# myl10 (Myosin, light chain 10, regulatory) in Danio rerio [A0A0R4IKJ0]

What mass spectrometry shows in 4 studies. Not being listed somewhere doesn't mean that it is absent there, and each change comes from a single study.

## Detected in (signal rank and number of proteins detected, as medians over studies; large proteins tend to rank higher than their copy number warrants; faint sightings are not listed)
• larval trunk — no. 33 of 5700 (1 study)
• larva — no. 140 of 3700 (2 studies, 100 to 180)
• eye — no. 1600 of 2700 (1 study)